== Protein composition of wild-type C57BL/6 mouse quadriceps muscle (rows 1–344 of 2064) ==

Quadriceps muscles were taken from 18-week-old wild-type C57BL/6 mice and analysed as whole-tissue lysates of cryosections. These mice served as healthy controls in a study of dysferlin, a calcium-activated membrane protein needed for repair of the muscle cell membrane, whose loss causes limb-girdle muscular dystrophy.

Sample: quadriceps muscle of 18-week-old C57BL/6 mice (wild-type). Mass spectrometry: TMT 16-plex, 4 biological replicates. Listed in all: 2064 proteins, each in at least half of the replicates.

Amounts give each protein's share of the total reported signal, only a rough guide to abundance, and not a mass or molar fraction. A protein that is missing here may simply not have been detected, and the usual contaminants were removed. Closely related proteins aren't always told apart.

rank,gene,share (ppm)
1,Ttn,190000
2,Myh4,100000
3,Neb,36000
4,Ckm,20000
5,Atp2a1,17000
6,Acta1,16000
7,Mybpc2,13000
8,Tpm1,13000
9,Actn3,11000
10,Myom2,9500
11,Myh1,9300
12,Gapdh,9300
13,Aldoa,9100
14,Myl11,8600
15,Plec,8400
16,Myom1,7900
17,Pygm,7800
18,Myl1,7700
19,Flnc,7600
20,Pkm,7100
21,Mybpc1,6900
22,Eno3,6800
23,Ryr1,6500
24,Pvalb,6100
25,Obscn,5600
26,Tpm2,5600
27,Alb,5100
28,Tnnt3,4300
29,Vdac1,4200
30,Myh2,4100
31,Casq1,3900
32,Actn2,3900
33,Pfkm,3400
34,Pgm1,3400
35,Hspa8,3300
36,Pgam2,3200
37,Ldb3,3200
38,Aco2,3200
39,Myh7,3100
40,Atp5f1a,3100
41,Agl,2800
42,Ak1,2800
43,Naca,2700
44,Tpi1,2600
45,Pgk1,2600
46,Des,2600
47,Col6a3,2600
48,Ckmt2,2500
49,Slc25a4,2500
50,Eno1,2500
51,Srl,2500
52,Ca3,2400
53,Gpi,2300
54,Mdh2,2300
55,Eef1a2,2200
56,Ldha,2100
57,Atp5f1b,2000
58,Fabp3,2000
59,Ampd1,1900
60,Ahnak,1900
61,Got2,1900
62,Dmd,1800
63,Synpo2,1700
64,Tuba4a,1600
65,Atp1a2,1600
66,Immt,1600
67,Uqcrc2,1600
68,Mybph,1600
69,Tnni2,1600
70,Hsp90ab1,1600
71,Park7,1500
72,Gpd1,1500
73,Ugp2,1500
74,Myoz1,1500
75,Ogdh,1500
76,Eef2,1500
77,Mb,1500
78,Tf,1500
79,Hbb-b1,1500
80,Vdac3,1400
81,Klhl41,1400
82,Myh8,1400
83,Cacna2d1,1400
84,Vcp,1400
85,Sucla2,1300
86,Nme2,1300
87,Adss1,1300
88,Myot,1300
89,Uqcrc1,1300
90,Lama2,1300
91,Fbn1,1300
92,Acsl1,1300
93,Lamc1,1300
94,Hspa9,1300
95,Trdn,1300
96,Smyd1,1300
97,Dync1h1,1200
98,Tubb4b/Tubb4a,1200
99,Ndufs1,1200
100,Anxa6,1200
101,Sdha,1200
102,Gpd2,1200
103,Pebp1,1200
104,Hspg2,1100
105,Vim,1100
106,Col1a1,1100
107,Tpm3,1100
108,Ndufa10,1100
109,Atp5pb,1100
110,Slc25a12,1100
111,Etfa,1000
112,Hspd1,1000
113,Cmya5,1000
114,Vdac2,1000
115,Serpinb6,1000
116,Fhl1,1000
117,Myh3,1000
118,Hspa5,1000
119,Fh,1000
120,Gstp1/Gstp2,1000
121,Fabp4,990
122,Hadha,990
123,Akr1b1,960
124,Synm,950
125,Vcl,950
126,Rps27a/Uba52/Ubb/…,940
127,Serpina1a,940
128,Got1,930
129,Acaa2,930
130,Phkb,920
131,Ndrg2,920
132,Dld,920
133,Ywhae,910
134,Uba1,910
135,Ndufv1,910
136,Acadl,900
137,Rdx,890
138,Mdh1,890
139,Col6a1,870
140,Acadvl,860
141,Capzb,850
142,Jph1,850
143,Capza2,850
144,Ppp1r3a,850
145,Calr,840
146,Idh2,830
147,Acadm,830
148,Bin1,820
149,Phka1,820
150,Map4,810
151,Plin4,810
152,Prdx1,800
153,Idh3a,800
154,Pdha1,780
155,Uqcrfs1,780
156,Pdlim5,780
157,Gys1,770
158,Atp5pd,760
159,Dcn,750
160,Serpina3k,750
161,Ndufs2,750
162,Rtn2,750
163,Eprs1,740
164,Sptb,740
165,Gatd3,730
166,Capn1,720
167,Myh9,720
168,Phkg1,710
169,Sptan1,710
170,Speg,710
171,Hadhb,700
172,Col1a2,700
173,Acat1,690
174,Jph2,690
175,Col12a1,690
176,Ndufa4,680
177,Slc25a3,670
178,Myom3,660
179,Pdlim3,660
180,Tmod4,660
181,Cavin1,660
182,Gstm2,660
183,Oxct1,650
184,Aldh6a1,650
185,Cfl2,650
186,Trim72,640
187,Pdlim7,640
188,Cox6a2,630
189,Mylk2,620
190,Adsl,620
191,Actc1/Acta2/Actg2,620
192,Aldh2,610
193,Clip1,610
194,Lmna,610
195,Padi2,610
196,Hspa4,610
197,Ola1,610
198,Tpt1,600
199,Prdx2,600
200,Lamb1,600
201,Sdhb,600
202,Cs,600
203,Pdhb,600
204,H1-3,590
205,Stip1,590
206,Sod1,590
207,Gstm1,590
208,Tufm,590
209,Sod2,580
210,Eef1g,580
211,Nipsnap2,570
212,Rtn4,570
213,Ldhb,570
214,Cpt1b,570
215,Anxa2,570
216,Jsrp1,560
217,Myl3,560
218,Cacna1s,550
219,Chchd3,550
220,Atp5po,550
221,H4c1,550
222,Suclg1,540
223,Ndufa8,540
224,Idh3b,540
225,Uqcrb,540
226,Hk2,540
227,Hist1h2bp/H2bc12/H2bc3/…,530
228,Crat,530
229,P4hb,530
230,Hba,530
231,Lamb2,520
232,Stac3,520
233,Lmcd1,520
234,Cryab,520
235,Sh3bgr,510
236,Tnnc2,510
237,Canx,510
238,Etfdh,510
239,Cox4i1,510
240,Hspb1,500
241,Acyp2,500
242,Ppa1,500
243,Dlst,500
244,Atp5f1c,500
245,Mpi,500
246,Lrpprc,500
247,Pdia3,500
248,Nid1,490
249,Ywhag,490
250,Cd36,490
251,Prdx3,490
252,Eif4a1,490
253,Ndufa9,480
254,Ahcy,470
255,Nampt,470
256,Cox5b,470
257,Ndufb10,470
258,Nrap,470
259,Acads,460
260,Hsp90b1,460
261,Aldh4a1,460
262,Cacnb1,460
263,Ndufv2,450
264,Gdi2,450
265,Myh11,450
266,Eci1,450
267,Npepps,450
268,Sptbn1,450
269,Tgm2,440
270,Ncl,440
271,Pfn1,440
272,Wdr1,440
273,Apoa1,440
274,Vapb,430
275,Dlat,430
276,Rps3,430
277,Synpo2l,430
278,Klhl40,430
279,Cct8,430
280,Unc45b,420
281,Prdx5,420
282,Ywhaz,420
283,Flna,420
284,Map2k6,420
285,Col6a2,410
286,Lgals1,410
287,Slc25a11,410
288,Samm50,410
289,Sypl2,400
290,Esd,400
291,Ndufb11,400
292,Camk2b,390
293,Ndufa5,390
294,Mpz,390
295,Ivd,390
296,Ppp1r12b,390
297,Dnm1l,390
298,Echs1,390
299,Fxr1,380
300,Rps8,380
301,Lum,380
302,Etfb,380
303,Ndufs8,380
304,Ppia,380
305,Cyc1,380
306,Rpl6,380
307,Gyg1,380
308,Pc,380
309,Serpina1e,380
310,Opa1,380
311,Coq8a,380
312,Hhatl,370
313,Bag3,370
314,Tln1,370
315,Hibch,370
316,Atp5pf,370
317,Fasn,370
318,Yars1,370
319,Fbp2,370
320,Cand2,370
321,Nsfl1c,360
322,Hpx,360
323,Pdhx,360
324,Tmod1,360
325,Me1,360
326,Psmd2,350
327,Actb/Actg1,350
328,Cox6b1,350
329,Rpn1,350
330,Rpsa,350
331,Ndufb5,350
332,Cse1l,340
333,Dars1,340
334,Hadh,340
335,Decr1,340
336,Gsn,340
337,C3,340
338,Hnrnpa2b1,340
339,Ndufa7,340
340,Myl2,340
341,Idh3g,340
342,Eef1d,330
343,Mypn,330
344,Lmnb1,330

Sarcomeric proteins lead the list, including the giant filaments titin and nebulin, along with creatine kinase M and glycolytic enzymes such as aldolase A, GAPDH, pyruvate kinase and beta-enolase. The fast type IIb myosin Myh4 far exceeds the slow isoform Myh7, and parvalbumin and alpha-actinin-3 are prominent, which fits the largely fast-glycolytic fibre make-up of mouse quadriceps. Albumin comes from blood and interstitial fluid held in the tissue.